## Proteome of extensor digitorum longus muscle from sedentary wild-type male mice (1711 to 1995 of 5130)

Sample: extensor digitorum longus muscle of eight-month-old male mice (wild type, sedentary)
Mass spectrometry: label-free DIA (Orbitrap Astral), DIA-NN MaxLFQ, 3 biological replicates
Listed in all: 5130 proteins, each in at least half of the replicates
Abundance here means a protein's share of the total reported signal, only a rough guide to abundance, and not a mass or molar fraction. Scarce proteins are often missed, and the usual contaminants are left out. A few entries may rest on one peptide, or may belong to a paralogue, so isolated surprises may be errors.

Aoc3 [30 ppm]
Atp6v0d1 [30 ppm]
Arpc5l [30 ppm]
Fhod1 [30 ppm]
Grpel1 [30 ppm]
Tsg101 [30 ppm]
Mecr [30 ppm]
Cttn [30 ppm]
Epb41l2 [30 ppm]
Cars2 [30 ppm]
Thy1 [30 ppm]
Dst [30 ppm]
Mapre1/Mapre3 [30 ppm]
Ilk [30 ppm]
Emc3 [30 ppm]
Dusp28 [30 ppm]
Sra1 [30 ppm]
Ddah2 [30 ppm]
Mtch1 [30 ppm]
Bzw1 [29 ppm]
Gfer [29 ppm]
Incenp [29 ppm]
Dmac2l [29 ppm]
Plcd4 [29 ppm]
Abhd12 [29 ppm]
Mars1 [29 ppm]
Asb2 [29 ppm]
Lgalsl [29 ppm]
Ebp [29 ppm]
Slc12a2 [29 ppm]
Xirp2 [29 ppm]
Lamtor2 [29 ppm]
Tomm40 [29 ppm]
Uba5 [29 ppm]
Ptges2 [29 ppm]
Dguok [29 ppm]
Rhoa [29 ppm]
Itga6 [29 ppm]
Akap1 [29 ppm]
Pitrm1 [29 ppm]
Pgam5 [29 ppm]
Rap1b [29 ppm]
Alpk3 [29 ppm]
Hmbs [29 ppm]
Cfap58 [29 ppm]
Synj2bp [29 ppm]
Cluh [29 ppm]
Cd200 [29 ppm]
Lims1 [29 ppm]
Mrps34 [29 ppm]
Apip [29 ppm]
Spag9 [29 ppm]
Samhd1 [29 ppm]
Nudc [29 ppm]
Mrpl23 [29 ppm]
Erap1 [29 ppm]
Cul4a [28 ppm]
Actr3 [28 ppm]
Hsd17b11 [28 ppm]
Neu2 [28 ppm]
Hsph1 [28 ppm]
Ube2h [28 ppm]
Hras [28 ppm]
Aga [28 ppm]
Tmed5 [28 ppm]
Nefh [28 ppm]
Rcc1 [28 ppm]
Surf6 [28 ppm]
Vps4b/Vps4a [28 ppm]
Dync1li2 [28 ppm]
Iscu [28 ppm]
Hectd1 [28 ppm]
Rap2b [28 ppm]
Stxbp3 [28 ppm]
Ppp3r1 [28 ppm]
Fdx1 [28 ppm]
Mlycd [28 ppm]
Rida [28 ppm]
Actr3b/Actr3 [28 ppm]
Tbc1d1 [28 ppm]
Myadm [28 ppm]
Uba2 [28 ppm]
Ambp [28 ppm]
Tmem65 [28 ppm]
Tcof1 [28 ppm]
Nmnat3 [28 ppm]
Acad11 [28 ppm]
Xirp1 [28 ppm]
Chordc1 [28 ppm]
Snrpd2 [28 ppm]
Pdcl3 [28 ppm]
Cul1 [28 ppm]
Mfap5 [28 ppm]
Trim28 [28 ppm]
Gss [28 ppm]
Carns1 [28 ppm]
Rasip1 [28 ppm]
Nceh1 [28 ppm]
Ddx6 [28 ppm]
Arpc3 [28 ppm]
Tomm70 [28 ppm]
Smc2 [28 ppm]
Ppif [28 ppm]
Mrpl37 [27 ppm]
Lhpp [27 ppm]
FAM120A [27 ppm]
Cfh [27 ppm]
Slc2a4 [27 ppm]
Septin11/Septin8/Septin6 [27 ppm]
Fus [27 ppm]
Tmem161a [27 ppm]
Cap1 [27 ppm]
Upf1 [27 ppm]
Col6a5/Col6a6 [27 ppm]
Myl9 [27 ppm]
Stoml2 [27 ppm]
Ighg1 [27 ppm]
Pm20d2 [27 ppm]
Pip4k2b [27 ppm]
Myh14 [27 ppm]
Snrnp70 [27 ppm]
Sun1 [27 ppm]
F2 [27 ppm]
Uchl5 [27 ppm]
Ago3/Ago2 [27 ppm]
Dctn4 [27 ppm]
Fxn [27 ppm]
Oxsm [27 ppm]
Fam136a [27 ppm]
Pon2 [27 ppm]
Fscn1 [27 ppm]
Hyou1 [27 ppm]
Q8WUR0 – Protein C19orf12 homolog [27 ppm]
Prmt1 [27 ppm]
Acox1 [27 ppm]
Uqcc1 [27 ppm]
Dcun1d2 [27 ppm]
Pelo [27 ppm]
Rfk [27 ppm]
Qki [27 ppm]
Ndufaf2 [27 ppm]
Tmem30a [27 ppm]
Emc9 [27 ppm]
Copb2 [27 ppm]
Mylk [27 ppm]
Ilf3 [27 ppm]
Dap3 [27 ppm]
Arf5 [27 ppm]
Dad1 [27 ppm]
H6pd [27 ppm]
Shmt2 [27 ppm]
Dnajc19 [27 ppm]
Oxnad1 [27 ppm]
Gcn1 [27 ppm]
Pfdn1 [27 ppm]
Cd300lg [27 ppm]
Uba6 [27 ppm]
Myh7 [27 ppm]
Cox20 [27 ppm]
Dcaf6 [26 ppm]
Atxn2 [26 ppm]
Rap2c [26 ppm]
Vwa5a [26 ppm]
Lman2 [26 ppm]
Appl2 [26 ppm]
Itih3 [26 ppm]
Osbpl8 [26 ppm]
Pacsin2 [26 ppm]
Tor1b [26 ppm]
Tmem33 [26 ppm]
Eif2a [26 ppm]
Adhfe1 [26 ppm]
Ywhaq [26 ppm]
Fbxo6 [26 ppm]
Dhrs7b [26 ppm]
Gsk3b [26 ppm]
Ubap2 [26 ppm]
Eif2b4 [26 ppm]
Timm21 [26 ppm]
Atp5pf [26 ppm]
Wbp2 [26 ppm]
Cep131 [26 ppm]
Marcks [26 ppm]
Itgb4 [26 ppm]
Sec61a1/Sec61a2 [26 ppm]
Nmt1 [26 ppm]
Rps6ka1/Rps6ka3/Rps6ka2 [26 ppm]
Srsf7 [26 ppm]
Bag6 [26 ppm]
Vps36 [26 ppm]
Cyrib [25 ppm]
Top1 [25 ppm]
Tomm34 [25 ppm]
Tmx4 [25 ppm]
Ecsit [25 ppm]
Chchd10 [25 ppm]
Naa50 [25 ppm]
Plin3 [25 ppm]
Arl3 [25 ppm]
Abi3bp [25 ppm]
Acaa1a [25 ppm]
Pgrmc2 [25 ppm]
Slirp [25 ppm]
Gstt1 [25 ppm]
Pdap1 [25 ppm]
Sqstm1 [25 ppm]
Xpo7 [25 ppm]
Entpd1 [25 ppm]
Snx2 [25 ppm]
Serping1 [25 ppm]
Ubxn1 [25 ppm]
Nfu1 [25 ppm]
Ensa [25 ppm]
Srsf1 [25 ppm]
Pigt [25 ppm]
Stat5b [25 ppm]
Hspa1b/Hspa1a [25 ppm]
Usp4/Usp15 [25 ppm]
Smdt1 [25 ppm]
Pgm3 [25 ppm]
Dennd2c [25 ppm]
Rps6ka3 [25 ppm]
Txn2 [25 ppm]
Copb1 [25 ppm]
Ccdc124 [25 ppm]
Ppm1a [25 ppm]
Napg [25 ppm]
Emc2 [25 ppm]
Mfge8 [25 ppm]
Myl6 [25 ppm]
Glrx2 [25 ppm]
Atp6v1c1 [25 ppm]
Rps29 [25 ppm]
Lars2 [25 ppm]
Rpia [24 ppm]
Jup [24 ppm]
Mrpl11 [24 ppm]
Csnk1a1 [24 ppm]
Ace [24 ppm]
Hdgfl3 [24 ppm]
Cmas [24 ppm]
Tom1l2 [24 ppm]
Prkca [24 ppm]
Hnrnph2 [24 ppm]
Thyn1 [24 ppm]
Itih1 [24 ppm]
Rhot1 [24 ppm]
Snx27 [24 ppm]
Ctr9 [24 ppm]
Purb [24 ppm]
Spcs3 [24 ppm]
Inhca [24 ppm]
Mrpl3 [24 ppm]
Eif3g [24 ppm]
Cacybp [24 ppm]
Ap2a2 [24 ppm]
Sgpl1 [24 ppm]
Hmox2 [24 ppm]
Plpp3 [24 ppm]
Psmg1 [24 ppm]
Hscb [24 ppm]
Selenow [24 ppm]
Plaat3 [24 ppm]
Skic8 [24 ppm]
Usp24 [24 ppm]
Dhx9 [24 ppm]
Hint3 [24 ppm]
E0CYV9 – Uncharacterized protein C4orf54 homolog [24 ppm]
Ppp2r5d [24 ppm]
Kifbp [24 ppm]
Ciapin1 [24 ppm]
Atp6v1e1 [24 ppm]
Huwe1 [24 ppm]
Lsmem2 [24 ppm]
Naa10 [24 ppm]
Ptrh2 [24 ppm]
Bola3 [24 ppm]
Ei24 [24 ppm]
Guf1 [24 ppm]
Clpb [24 ppm]
Ssr4 [24 ppm]
Celf2 [24 ppm]
Sorbs3 [24 ppm]
Ptdss2 [24 ppm]
Gsk3a/Gsk3b [23 ppm]